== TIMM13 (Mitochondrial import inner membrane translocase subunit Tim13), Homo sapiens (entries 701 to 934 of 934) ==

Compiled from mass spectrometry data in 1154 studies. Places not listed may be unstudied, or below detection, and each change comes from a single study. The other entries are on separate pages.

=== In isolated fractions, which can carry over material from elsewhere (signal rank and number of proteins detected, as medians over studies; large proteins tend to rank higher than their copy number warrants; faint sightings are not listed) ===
NB-EBC1 cells, plasma membrane | no. 1000 of 5000 (1 study)
SK-N-AS cells, plasma membrane | no. 950 of 4400 (1 study)
pancreatic cancer cell lines, cell surface | no. 860 of 3600 (1 study)
MDA-MB-231 cells, membranes | no. 960 of 4300 (1 study)
liver, low-speed pellet | no. 900 of 3600 (1 study)
IMR-90 cells, soluble fraction | no. 1300 of 7100 (1 study)
liver, microsomes | no. 1000 of 3800 (1 study)
PC-3 cells, membranes | no. 1100 of 4600 (1 study)
LAPC-4 cells, extracellular vesicles | no. 1300 of 5600 (1 study)
NGP cells, plasma membrane | no. 1300 of 5500 (1 study)
MDA-MB-231 cells, cytosol | no. 1200 of 4200 (1 study)
iPSC-derived cardiac fibroblast matrix, decellularized extracellular matrix | no. 1400 of 5700 (1 study)
SW480 cells, culture medium | no. 1500 of 5100 (1 study)
A549 cells, early endosomes (Homo sapiens with Influenza A virus) | no. 2000 of 7400 (1 study)

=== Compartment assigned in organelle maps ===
mitochondrion | U2OS cells, NCI-H1975 cells, NCI-H2009 cells, Flp-In 293 cells, MRC-5 cells, HFFF2 cells, fibroblasts, HEK293 cells, THP-1 cells, iNeurons, iPSC-CMs, CFBE41o- cells, A549 cells

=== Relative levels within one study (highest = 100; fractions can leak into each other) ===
SK-BR-3 cells 100, BT-549 cells 84, HCC1954 cells 70, HCC1187 cells 69, down to MCF7 cells 46
hepatocytes 100, Kupffer cells 45, hepatic stellate cells 24, liver sinusoidal endothelial cells 17
induced pluripotent stem cells 100, embryoid bodies 70, foreskin fibroblasts 40
Caki-1 cells 100, ECRF24 cells 97, A-498 cells 53, Caki-2 cells 35
Mono-Mac-6 cells 100, KG-1a cells 81, OCI-AML2 cells 79, MM1 cells 74, down to THP-1 cells 25
ALL-PO cells 100, 697 cells 95, MN-60 cells 84, Kasumi-10 cells 71, down to HPB-ALL cells 40
KYSE-270 cells 100, TT cells 52, SU.86.86 cells 36, COR-L24 cells 24
2102Ep cells 100, embryonic stem cells 42, foreskin fibroblasts 31
HEK293T cells 100, Jurkat cells 54, SK-N-AS cells 47, CAL-33 cells 37
HEK293T cells 100, RPE1 cells 58, HCT116 cells 49, U2OS cells 48
HepG2 cells 100, HuH-1 cells 87, PLC/PRF/5 cells 85, HLE cells 66, down to Huh7 cells 36
NCI-H2030 cells 100, NCI-H1975 cells 78, SK-MEL-2 cells 64, SK-MEL-147 cells 61, down to Jurkat cells 32
AsPC-1 cells 100, MIA PaCa-2 cells 67, Panc 10.05 cells 54, HPAC cells 34, down to SW1990 cells 14
LNCaP cells 100, K562 cells 65, HEK293 cells 53, HepG2 cells 45, down to Jurkat cells 13
HepG2 cells 100, HuH-1 cells 87, PLC/PRF/5 cells 85, PH5CH-LTm cells 66, down to Huh7 cells 36
PANC-1 cells 100, PANC-1 and stellate cell co-culture 92
PANC-1 and stellate cell co-culture 100, PANC-1 cells 95
IGROV1 cells 100, NIH:OVCAR-3 cells 86, OVSAHO cells 83, JHOC-5 cells 72, down to ES-2 cells 37
fractions of MDA-MB-231 cells: motile vesicles 100, blebbisomes 45, large extracellular vesicles 32, small extracellular vesicles 2

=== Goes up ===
A922500 (DGAT1 inhibitor, 72 h) vs untreated [human A375 melanoma cells]: 1.7x (n=3)
3D culture vs 2D adherent culture, control shGFP cells [human A673 Ewing sarcoma cells]: 1.5x (n=3)
adipogenic differentiation (14 days) vs undifferentiated [human bone marrow-derived mesenchymal stromal cells expanded in culture]: 2.4x (n=5)
directed maturation protocol vs serum-free protocol [human pluripotent stem cell-derived cardiac organoids]: 1.6x (n=4)
rosiglitazone vs solvent control [adipocytes differentiated in culture from stromal vascular fraction cells of human subcutaneous adipose tissue]: 6.9x (n=7)
3D bioreactor vs 2D plate culture, supermeres [conditioned medium of human DiFi colorectal cancer cells]: 9x (n=3)
STIL vs FOXJ1-negative epithelium [laser-microdissected epithelial cells from human fallopian tube lesions and high-grade serous carcinoma]: 1.7x (n=8)
invasive carcinoma vs FOXJ1-negative epithelium [laser-microdissected epithelial cells from human fallopian tube lesions and high-grade serous carcinoma]: 1.5x (n=6)
MRPS27 knockout vs wild type [human HEK293 cells]: 1.6x (n=4)
hypoxia (1% O2, 1 week) vs normoxia (21% O2) [human HEK293 wild-type cells]: 1.7x (n=3)
CerS6-Flag transfection vs empty vector [human HEK293T cells]: 1.7x (n=4)
10 µM tebufenpyrad vs DMSO solvent control, 24 h [culture medium of differentiated human HepaRG cells]: 1.6x (n=3)
HCMV infection (72 h) vs mock, in wild-type cells [human HFF-1 foreskin fibroblasts]: 1.8x (n=4)
HCMV infection (72 h) vs mock, in ZAP knockout cells [human HFF-1 foreskin fibroblasts]: 1.9x (n=4)
narciclasine (24 h) vs DMSO [human HMC3 microglial cells]: 1.5x (n=3)
Inflachromene (5 days) vs untreated [proliferative early-passage human IMR90 lung fibroblasts]: 2.1x (n=3)
hydrogen peroxide (2 h, lysed 24 h later) vs untreated [proliferative early-passage human IMR90 lung fibroblasts]: 1.6x (n=3)
day 21 vs day 15 of differentiation [human iPSC-derived NGN2-induced glial-free excitatory neurons (igNeurons) differentiated from iPSCs]: 1.5x (n=3)
iPSC 201B7 vs parental dermal fibroblasts [human induced pluripotent stem cells 201B7 vs human dermal fibroblasts HDF1388 in culture]: 3.3x (n=3)
day 5 vs day 3 of doxycycline-induced NGN3 differentiation [human NGN3-inducible iPSC-derived neurons (NGN3m line) differentiated in culture]: 1.5x (n=3)
day 13 of differentiation vs day 0 iPSCs [human Ff-I01 iPSCs differentiated into hepatocyte-like cells in 2D culture]: 1.5x (n=3)
day 17 of differentiation vs day 0 iPSCs [human Ff-I01 iPSCs differentiated into hepatocyte-like cells in 2D culture]: 3x (n=2)
day 21 of differentiation vs day 0 iPSCs [human Ff-I01 iPSCs differentiated into hepatocyte-like cells in 2D culture]: 1.9x (n=3)
chromophobe renal cell carcinoma tumour vs adjacent healthy kidney tissue [adjacent non-tumour kidney tissue from patients with chromophobe renal cell carcinoma]: 2x (n=10)
differentiation day 3 (72 h) vs proliferating myoblasts (day -1) [immortalized human KM155C25 skeletal muscle satellite cells]: 1.4x (n=3)
differentiation day 4 (96 h) vs proliferating myoblasts (day -1) [immortalized human KM155C25 skeletal muscle satellite cells]: 1.5x (n=3)
hepatocellular carcinoma vs intrahepatic cholangiocarcinoma on normal liver [fresh-frozen tumour tissue from patients with liver or bile duct cancers]: 2.7x (n=6)
LNCaP prostate cancer cells vs benign RWPE-1 cells, both in MEM [human LNCaP prostate cancer cells vs human RWPE-1 benign prostate epithelial cells]: 3x (n=3)
stimulation (anti-CD3/CD28, IL-12, IL-18, 18 h) vs IL-2 only [IL-2 expanded human MAIT cells isolated from blood and cultured]: 1.5x (n=4)
formalin-fixed paraffin-embedded vs fresh frozen preservation [WHO grade I meningioma tumour tissue from patients]: 3.5x (n=8)
day 10 vs day 1 of differentiation, without IGF1 [primary human myotubes differentiated in culture from skeletal muscle myoblasts in serum-free medium]: 2x (n=4)
day 10 vs day 1 of differentiation, with IGF1 [primary human myotubes differentiated in culture from skeletal muscle myoblasts in serum-free medium]: 2.9x (n=4)
MEK inhibitor (72 h) vs DMSO [human high-grade serous ovarian cancer cells]: 1.6x (n=3)
acinar cell carcinoma vs normal [formalin-fixed paraffin-embedded pancreas tissue from people]: 1.5x (n=9)
day 59 duct-like organoids vs day 13 pancreatic progenitors [pancreatic cells differentiated in vitro from human embryonic stem cell line HUES8]: 1.5x (n=3)
10 µM TBBPS vs DMSO (4 days) [in vitro differentiated human SGBS adipocytes]: 2.5x (n=4)
rosiglitazone vs DMSO (8 days) [in vitro differentiated human SGBS adipocytes]: 2.1x (n=3)
10 µM TBBPS vs DMSO (8 days) [in vitro differentiated human SGBS adipocytes]: 3.2x (n=4)
10 µM TCBPS vs DMSO (8 days) [in vitro differentiated human SGBS adipocytes]: 2.4x (n=4)
differentiation for 10 days vs undifferentiated, wild type [human SH-SY5Y neuroblastoma cells]: 3.6x (n=3)
long-term endurance training vs untrained, in men [vastus lateralis skeletal muscle of adult men]: 1.4x (n=9)
VZV infection (30 h) vs uninfected [human SK-N-BE2 neuroblastoma cells]: 1.5x (n=4)
TBXT-inhibiting DARPin D4 vs control DARPin E3_5, both with IGFBP3 knockout [human UM-Chor1 chordoma cells expressing Cas9]: 1.7x (n=3)
etoposide-resistant WERI-ETOR vs parental WERI-RB1 [human WERI-RB1 retinoblastoma cells]: 1.8x (n=5)

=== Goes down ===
PeS-9 (4 µM, 48 h) vs DMSO vehicle [human 22Rv1 prostate cancer cells]: 1.7x (n=3)
PR8 virus with NS1 F103/M106 infection vs mock [human A549 cells]: 1.5x (n=6)
doxycycline-induced EWSR1-FLI1 knockdown vs untreated [human A673 Ewing sarcoma cells with doxycycline-inducible EWSR1-FLI1 shRNA]: 1.6x (n=3)
TGS1 knockdown vs control shRNA [human acute myeloid leukaemia cells]: 1.5x (n=3)
prototypic OROV BeAn infection vs mock [brain organoids derived from human induced pluripotent stem cells]: 2.5x (n=3)
3D culture vs 2D culture [human C3A hepatocellular carcinoma cells]: 1.8x (n=3)
SARS-CoV-2 infection (24 h) vs mock [human Calu-3 cells]: 1.4x (n=3)
day 25 vs day 0 of differentiation [human cerebral organoids derived from stem cells]: 1.5x (n=4)
day 43 vs day 0 of differentiation [human cerebral organoids derived from stem cells]: 1.8x (n=4)
day 70 vs day 0 of differentiation [human cerebral organoids derived from stem cells]: 1.8x (n=4)
day 120 vs day 0 of differentiation [human cerebral organoids derived from stem cells]: 1.8x (n=4)
1% O2 vs 20% O2 for 7 days [primary human coronary artery endothelial cells cultured for 7 days]: 1.8x (n=5)
covalent PIN1 inhibitor CL41 vs DMSO [cultured human cells]: 1.4x (n=2)
14 days of differentiation (PBS) vs undifferentiated [human neural stem cells differentiated in culture for 14 days vs human neural stem cells in culture]: 1.9x (n=3)
90 days of differentiation vs undifferentiated stem cells [human neocortex-derived neuroepithelial stem cell cultures]: 8.5x (n=3)
embryoid bodies vs iPSCs [embryoid bodies differentiated from human hi12 iPSCs vs human hi12 induced pluripotent stem cells]: 1.4x (n=3)
Tim8b knockout vs wild type, both untreated [human HEK293 cells]: 1.7x (n=3)
BI03058451 (1 µM, 24 h) vs DMSO [human HEK293 cells]: 1.7x (n=3)
cycloheximide (100 µg/ml, 24 h) vs DMSO [human HEK293 cells]: 1.7x (n=3)
CC-885 (1 µM, 24 h) vs DMSO [human HEK293 cells]: 1.7x (n=3)
COX6B1 knockout vs wild type [human HEK293 cells]: 1.7x (n=3)
chronic heat stress 39 °C for 4 days vs 37 °C, Hsp90α knockout [human HEK293T cells]: 1.5x (n=3)
chronic heat stress 39 °C for 4 days vs 37 °C, Hsp90β knockout [human HEK293T cells]: 1.5x (n=3)
NDUFB10 knockout vs wild type [human HEK293T cells]: 1.7x (n=3)
ATP5PD knockout vs wild type [human HEK293T cells]: 2.4x (n=3)
AIFM1 knockout vs wild type [AIFM1 complex size-exclusion fractions (100-200 kDa) of lysates from human HEK293T cells]: quantified only in Wild type (n=4)
MG132 vs DMSO in complete medium [human HEK293T cells]: 2x (n=4)
MG132 vs DMSO in cysteine-free medium [human HEK293T cells]: 2.3x (n=4)
day 11 vs day 7 of culture [human hematopoietic stem cells cultured ex vivo]: 4.2x (n=4)
day 12 of hepatogenic differentiation vs day 0 undifferentiated [human induced pluripotent stem cells undergoing hepatogenic differentiation]: 1.9x (n=4)
day 12 of HC3X differentiation vs day 0 undifferentiated [human induced pluripotent stem cells undergoing hepatogenic differentiation]: 1.6x (n=4)
day 20 of HC3X differentiation vs day 0 undifferentiated [human induced pluripotent stem cells undergoing hepatogenic differentiation]: 1.8x (n=4)
HNF4A DNA-binding domain deletion vs wild type, at day 16 [immature hepatocytes (day 16 of differentiation) derived from human embryonic stem cells]: quantified only in Day 16 WT (n=4)
miR-940 overexpression vs control pre-miR transfection [human HT-1080 fibrosarcoma cells]: 1.9x (n=4)
MERS-CoV infection (24 h) vs mock [human Huh7 hepatoma cells]: 1.3x (n=3)
day 7 vs day 0 of differentiation [human imBMEP-A immortalized bone marrow erythroid progenitor cells]: 3.2x (n=8)
induced hepatocytes vs iPSCs, both control [induced hepatocytes differentiated from human iPSCs in culture vs human induced pluripotent stem cells]: 1.6x (n=5)
day 1 vs day 0 of neuronal differentiation [H9 human embryonic stem cells differentiating into induced neurons by NGN2 induction]: 1.8x (n=2)
day 2 vs day 0 of neuronal differentiation [H9 human embryonic stem cells differentiating into induced neurons by NGN2 induction]: 2.1x (n=2)
day 4 vs day 0 of neuronal differentiation [H9 human embryonic stem cells differentiating into induced neurons by NGN2 induction]: 2x (n=2)
day 6 vs day 0 of neuronal differentiation [H9 human embryonic stem cells differentiating into induced neurons by NGN2 induction]: 2.2x (n=2); this study has 3 more such comparisons
9 days of differentiation vs undifferentiated iPSCs [human iPSC-derived NGN2-induced glial-free excitatory neurons (igNeurons) differentiated from iPSCs]: 2.5x (n=3)
day 15 vs day 9 of differentiation [human iPSC-derived NGN2-induced glial-free excitatory neurons (igNeurons) differentiated from iPSCs]: 1.5x (n=3)
day 40 neurons vs undifferentiated iPSCs [human iPSC-derived NGN2-induced glial-free excitatory neurons (igNeurons) differentiated from iPSCs]: 1.7x (n=3)
day 7 of neuronal induction vs undifferentiated iPSCs [human iPSC-derived cells carrying doxycycline-inducible NGN2, cultured feeder-free]: 3x (n=3)
day 14 of neuronal induction vs undifferentiated iPSCs [human iPSC-derived cells carrying doxycycline-inducible NGN2, cultured feeder-free]: 3.7x (n=3)
day 60 vs day 5 of maturation, cTnC D65A mutant [human iPSC-derived cardiomyocytes]: 1.8x (n=3)
day 17 of differentiation vs day 0 [human induced pluripotent stem cells differentiated into keratinocytes in culture]: 1.6x (n=5)
day 7 of neuronal differentiation vs undifferentiated iPSCs [human KOLF2.1J iPSCs differentiated into neurons in culture]: 1.9x (n=5)
day 14 of neuronal differentiation vs undifferentiated iPSCs [human KOLF2.1J iPSCs differentiated into neurons in culture]: 1.8x (n=5)
day 28 of neuronal differentiation vs undifferentiated iPSCs [human KOLF2.1J iPSCs differentiated into neurons in culture]: 1.6x (n=5)
day 3 vs day 0 of doxycycline-induced NGN3 differentiation [human NGN3-inducible iPSC-derived neurons (NGN3m line) differentiated in culture]: 2.2x (n=3)
day 4 of differentiation vs day 0 iPSCs [human Ff-I01 iPSCs differentiated into hepatocyte-like cells in 2D culture]: 1.5x (n=2)
MYLIP knockdown vs non-targeting control [lysosomes isolated by Lyso-IP from human K562 CRISPRi cells (total lysosomal extract)]: 1.6x (n=3)
LIN28A overexpression vs empty vector [human K562 cells stably transduced with a lentiviral vector]: 1.6x (n=3)
hepatocellular carcinoma tumor vs adjacent non-tumor tissue [liver tissue from patients with hepatocellular carcinoma]: 1.5x (n=124)
severe alcohol-related hepatitis vs healthy liver [RIPA-soluble protein fraction of human liver tissue]: 2x (n=11)
day 15 of differentiation vs day 0, wild type [human LUHMES cells differentiated towards neurons in culture]: 2.5x (n=3)
lung adenocarcinoma vs matched adjacent normal lung [surgically resected lung tissue from lung adenocarcinoma patients]: 6x (n=22)
MDA-MB-231 triple-negative breast cancer cells vs non-tumorigenic MCF-10A cells [human MDA-MB-231 breast cancer cells vs human MCF-10A breast epithelial cells]: 1.8x (n=9)
dexamethasone plus spironolactone 10 µM vs solvent control [human MM1.S multiple myeloma cells]: 1.6x (n=4)
PMA vs untreated [human MO3.13 oligodendroglial cell line]: 1.6x (n=3)
M1 polarization (LPS + IFN-gamma) vs M2 polarization (IL-4 + IL-13) [in vitro polarized macrophages derived from blood monocytes of healthy donors]: 1.5x (n=3)
ONECUT2 induction with doxycycline vs uninduced [human NCI-H510 small cell lung cancer cells with doxycycline-inducible ONECUT2]: 1.7x (n=4)
day 21 neural stem cells vs day 0 iPSCs [3D neural stem cell spheroids derived from human SBAD2 iPSCs by neural induction vs human SBAD2 induced pluripotent stem cells]: 1.7x (n=5)
doxycycline-induced EWSR1-FLI1 knockdown vs untreated [human RD-ES Ewing sarcoma cells with doxycycline-inducible EWSR1-FLI1 shRNA]: 2.3x (n=3)
day 3 vs day 0 of neuronal induction, 2D culture [human ReNcell neural stem cells differentiated into neurons]: 2x (n=2)
day 8 vs day 0 of neuronal induction, 2D culture [human ReNcell neural stem cells differentiated into neurons]: 1.7x (n=2)
day 18 vs day 0 of neuronal induction, 3D culture [human ReNcell neural stem cells differentiated into neurons]: 2.1x (n=2)
retinoic acid then retinoic acid plus TPA in 10% FBS for 6 days vs undifferentiated [human SH-SY5Y neuroblastoma cells]: 1.6x (n=3)
4 days vs 0 min of differentiation [human pluripotent stem cells differentiating into cerebral organoids]: 1.3x (n=4)
8 days vs 0 min of differentiation [human pluripotent stem cells differentiating into cerebral organoids]: 1.4x (n=4)
DOT1L inhibitor plus EZH2 inhibitor vs DMSO [human SU-DHL-6 diffuse large B cell lymphoma cells]: 1.5x (n=4)
Semliki Forest virus infection vs mock [human THP-1 cells]: 1.7x (n=4)
TNF plus cycloheximide (4 h) vs before treatment [culture supernatant of human THP-1 cells]: 1.6x (n=4)
2-bromopalmitate vs DMSO vehicle [PMA-differentiated human THP-1 macrophages stimulated with LPS and IFNγ for 3 h]: 1.9x (n=3)
2% DMSO vs N2B27 medium without DMSO [human naive pluripotent stem cells differentiated in 2D culture toward trophectoderm]: 1.6x
prostratin vs untreated [human U1 promonocytic cells latently infected with HIV-1]: 1.4x (n=3)
DON vs untreated [human U1 promonocytic cells latently infected with HIV-1]: 1.3x (n=3)
DON plus prostratin vs untreated [human U1 promonocytic cells latently infected with HIV-1]: 1.5x (n=3)
U266 EVs vs MM.1s EVs [extracellular vesicles from human U266 multiple myeloma cells vs extracellular vesicles from human MM.1s multiple myeloma cells]: 6.4x (n=3)
reconditioning with whole blood vs decellularized [tissue-engineered human veins]: 1.4x (n=15)

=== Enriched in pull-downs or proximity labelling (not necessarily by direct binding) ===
FLAG-AK2 pull-down vs empty vector pull-down, both SDA crosslinked in cells [anti-FLAG pull-downs from human 293 cells transfected with FLAG-AK2 vs anti-FLAG pull-downs from human 293 cells transfected with empty vector]: 11x (n=3)
3xFLAG-AMBRA1 pull-down vs 3xFLAG alone [anti-FLAG pull-downs from human BT-12 atypical teratoid rhabdoid tumor cells]: 2.3x (n=5)
3xFLAG-AMBRA1 pull-down vs 3xFLAG alone, both with pevonedistat [anti-FLAG pull-downs from human BT-12 atypical teratoid rhabdoid tumor cells]: 2.7x (n=5)
3xFLAG-AMBRA1 pull-down vs 3xFLAG alone [anti-FLAG pull-downs from human BT-16 atypical teratoid rhabdoid tumor cells]: 2.6x (n=5)
3xFLAG-AMBRA1 pull-down vs 3xFLAG alone, both with pevonedistat [anti-FLAG pull-downs from human BT-16 atypical teratoid rhabdoid tumor cells]: 2.7x (n=5)
3xFLAG-AMBRA1 pull-down vs 3xFLAG alone, both with pevonedistat [anti-FLAG pull-downs from human CHLA-266 atypical teratoid rhabdoid tumor cells]: 3.7x (n=5)
RP11-433J24.5 microprotein pull-down vs FLAG control [anti-FLAG pull-downs from human cells expressing FLAG-tagged constructs]: 2.4x (n=3)
IL-23alpha co-IP vs empty vector, both UV-irradiated [co-immunoprecipitates from transfected human cells]: quantified only in IL-23alpha wt UV (n=3)
modified AMANZI A RNA pull-down vs sense control RNA pull-down [RNA pull-downs from nuclear extract of human cultured cells]: 3.1x (n=3)
unmodified AMANZI A RNA pull-down vs sense control RNA pull-down [RNA pull-downs from nuclear extract of human cultured cells]: 3x (n=3)
AMANZI G RNA pull-down vs sense control RNA pull-down [RNA pull-downs from nuclear extract of human cultured cells]: 3.3x (n=3)
PHB2-BirA*-Flag pull-down vs BirA*-Flag alone [streptavidin pull-downs from human cultured cells expressing BirA*-Flag fusions]: 44x (n=3)
PP1alpha pull-down vs GFP alone [Strep-Tactin pull-downs from human HEK293 Flp-In T-REx cells stably expressing Strep-HA tagged bait proteins]: quantified only in PP1alpha bait (n=3)
ubiquitin bait vs empty beads [affinity enrichments from human HEK293 cell extracts]: 8.3x (n=3)
pS65-ubiquitin bait vs empty beads [affinity enrichments from human HEK293 cell extracts]: 3x (n=3)
non-hydrolyzable pS65-ubiquitin bait vs empty beads [affinity enrichments from human HEK293 cell extracts]: 2.8x (n=3)
FLAG-TOM20 pull-down vs control pull-down [anti-FLAG pull-downs of mitochondria from human HEK293 Flp-In T-REx cells]: 4.8x (n=4)
MIA40-Strep pull-down vs mock control pull-down [Strep pull-downs from human HEK Flp-In T-REx cells expressing MIA40-Strep vs Strep pull-downs from human HEK Flp-In T-REx cells expressing no bait (mock)]: quantified only in MIA40-Strep (n=8)
anti-SSBP1 antibody vs control IgG [antibody-guided proximity-labeling pull-downs from human HEK293T cells]: quantified only in SSBP1 antibody (n=3)
anti-TOMM20 antibody vs control IgG [antibody-guided proximity-labeling pull-downs from human HEK293T cells]: 15x (n=3)
Halo-SAP25 1-200 pull-down vs Halo alone [Halo-tag affinity purifications from transiently transfected human 293T cells]: quantified only in SAP25 1-200 (n=2)
Halo-SAP25 del110-119 pull-down vs Halo alone [Halo-tag affinity purifications from transiently transfected human 293T cells]: quantified only in SAP25 del110-119 (n=3)
Halo-SAP25 del21-40 pull-down vs Halo alone [Halo-tag affinity purifications from transiently transfected human 293T cells]: quantified only in SAP25 del21-40 (n=3)
Halo-SAP25 LL149-150AA pull-down vs Halo alone [Halo-tag affinity purifications from transiently transfected human 293T cells]: quantified only in SAP25 LL149-150AA (n=3)
PPP1CA-FLAG pull-down (non-targeting siRNA) vs empty FLAG vector [anti-FLAG pull-downs from human HEK293T cells]: 5.6x (n=3)
PPP1CA-FLAG pull-down (URI1 siRNA) vs empty FLAG vector [anti-FLAG pull-downs from human HEK293T cells]: 6.9x (n=3)
ubiquitin pull-down vs empty beads [Strep-Tactin pull-downs from human HEK293T cell lysate]: 24x (n=3)
Strep-tagged ubiquitin pull-down vs empty beads [Strep-Tactin pull-downs from human HEK293T whole cell extract]: 7.5x (n=3)
GFP-TRIB3 pull-down vs GFP alone [anti-GFP pull-downs from human HEK293T cells transiently expressing GFP-fusion proteins]: 1400x (n=3)
GFP-TRIB3 N-terminal deletion pull-down vs GFP alone [anti-GFP pull-downs from human HEK293T cells transiently expressing GFP-fusion proteins]: 2200x (n=3)
GFP-TRIB3 C-terminal deletion pull-down vs GFP alone [anti-GFP pull-downs from human HEK293T cells transiently expressing GFP-fusion proteins]: 1200x (n=3)
GFP-TRIB2 pull-down vs GFP alone [anti-GFP pull-downs from human HEK293T cells transiently expressing GFP-fusion proteins]: 23x (n=3)
nucleosome pull-down vs empty beads [streptavidin-bead pull-downs from human HEK293T cell lysate]: 11x (n=3)
chromatosome (unmodified H1.2) pull-down vs empty beads [streptavidin-bead pull-downs from human HEK293T cell lysate]: 8.4x (n=3)
Af1521 beads vs empty beads, with wild-type PARP14 expressed [Af1521 macrodomain pull-downs from human HEK293T cells expressing YFP-PARP14 vs empty control-bead pull-downs from human HEK293T cells expressing YFP-PARP14]: quantified only in WT Af1521 (n=5, technical repeats)
oligo-pS94-NME1 bait vs pS94-NME1 bait [NME1 pull-downs from human HEK293T cell lysate]: quantified only in oligo-pS94-NME1 (n=4, technical repeats)
oligo-pS94-NME1 bait vs unphosphorylated NME1 bait [NME1 pull-downs from human HEK293T cell lysate]: quantified only in oligo-pS94-NME1 (n=4, technical repeats)
TOMM22-FLAG pull-down vs empty vector pull-down [anti-FLAG pull-downs from mitochondria of human HEK293T cells]: 3x (n=4)
TOMM22-FLAG pull-down vs empty vector pull-down, both after tBu-PhoX crosslinking [anti-FLAG pull-downs from mitochondria of human HEK293T cells]: 9.9x (n=5)
MCP-HSF1-BEL1 pull-down vs unfused MCP pull-down [anti-FLAG pull-downs from human HEK293T cells expressing dCas9 and a CXCR4-targeting gRNA]: 3.8x (n=4)
Pt1 RNA bait pull-down vs scrambled RNA bait pull-down [RNA bait pull-downs on oligo(dT) beads from human HEK293T cell lysate]: 2x (n=3)
AFG3L2-His pull-down vs cells without His-tagged bait [anti-His pull-downs from human HEK293T Flp-In T-REx cells after DSP cross-linking and digitonin lysis]: 12x (n=4)
AFG3L2 E408Q-His pull-down vs cells without His-tagged bait [anti-His pull-downs from human HEK293T Flp-In T-REx cells after DSP cross-linking and digitonin lysis]: 7.8x (n=4)
single-stranded DNA oligomer 034 pull-down vs beads only [lysates of interferon-treated, differentiated HBV-replicating HepG2H1.3 cells, pulled down with streptavidin beads]: 18x (n=4)
single-stranded DNA oligomer 035 pull-down vs beads only [lysates of interferon-treated, differentiated HBV-replicating HepG2H1.3 cells, pulled down with streptavidin beads]: 96x (n=4)
POU5F1B-HA pull-down vs GFP control [anti-HA pull-downs from human HT29 colorectal cancer cells with doxycycline-induced transgene]: 2.6x (n=3)
GFP-LSD1 pull-down vs control pull-down [anti-GFP pull-downs from nuclear extracts of human K562 cells]: 4.9x (n=3)
TwinStrep-CCT3 pull-down vs mock translation [StrepTactin pull-downs from in vitro translation reactions in rabbit reticulocyte lysate]: quantified only in CCT3 bait (n=3)
TwinStrep-CCT3 vs 3xFLAG-CCT3, StrepTactin pull-downs [StrepTactin pull-downs from in vitro translation reactions in rabbit reticulocyte lysate]: quantified only in CCT3 bait (n=3)
poly(I:C) vs poly(C) [nucleic acid affinity pull-downs from lysates of human THP-1 cells]: 3x (n=4)
hnRNPM-GFP pull-down vs GFP alone [anti-GFP pull-downs from human THP-1 monocytic cells]: quantified only in hnRNPM-GFP (n=4)
ARID1A antibody pull-down vs IgG control [anti-ARID1A co-immunoprecipitations from human UROtsa urothelial cells]: 6.4x (n=3)

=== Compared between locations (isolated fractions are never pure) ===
embryonal carcinoma cells vs foreskin fibroblasts [Homo sapiens]: 3.4x higher (n=3)
late vs early endosomes, infected without amphotericin B [Homo sapiens A549 cells]: 2.2x lower (n=3)
membrane/organelle fraction vs cytosol, resting cells [Homo sapiens CD4+ T cells]: 6.6x higher (n=3)
nucleus vs cytoplasm in mock-infected cells [Homo sapiens cultured cells]: 1.7x higher (n=4)
supermeres vs extracellular vesicle pellet, 3D culture [conditioned medium of human DiFi colorectal cancer cells]: 7.6x higher (n=3)
fibroblasts vs iPSCs [Homo sapiens]: 2.4x lower (n=3)
foreskin fibroblasts vs H9 embryonic stem cells [Homo sapiens]: 1.5x lower (n=3)
foreskin fibroblasts vs HS980 embryonic stem cells [Homo sapiens]: 1.7x lower (n=3)
hepatic stellate cells vs hepatocytes [Homo sapiens]: 3.2x lower (n=3)
HepG2 cells vs PH5CH hepatocytes [Homo sapiens]: 1.8x higher (n=3)
Huh-7 Lunet hepatoma cells vs HEK293 cells [Homo sapiens]: 1.6x lower (n=4)
100,000 g pellet vs 10,000 g pellet [extracellular vesicles from conditioned medium of human Jurkat cells]: 3.2x lower (n=3)
liver sinusoidal endothelial cells vs hepatocytes [Homo sapiens]: 5.6x lower (n=3)
MCF-7 vs HEK293 cells [Homo sapiens]: 2.4x lower (n=3)
MoVes vs small EVs [extracellular vesicles from human MDA-MB-231 breast cancer cells]: 48x higher (n=3)
hSYN1::dTomato+ neurons vs SOX2::EGFP+ progenitors at day 60 [Homo sapiens]: 1.4x higher (n=3)
hSYN1::dTomato+ neurons vs SOX2::EGFP+ progenitors at day 90 [Homo sapiens]: 1.6x higher (n=3)
stroma vs tumor epithelium [Homo sapiens]: 1.8x lower (n=15)
RKO cells vs iPSCs [Homo sapiens]: 1.7x lower (n=3)
SCC-25 cells vs HSC-6 cells [Homo sapiens]: 2.1x lower (n=3)
fast-twitch vs slow-twitch fibers, before training [Homo sapiens skeletal muscle fibers]: 1.7x lower (n=5)

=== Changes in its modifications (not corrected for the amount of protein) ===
S57 phosphorylation (Q9Y5L4): 30 min anti-IgM stimulation vs unstimulated, both with DMSO solvent [human BL-2 Burkitt lymphoma cells]: 1.3x higher (n=2)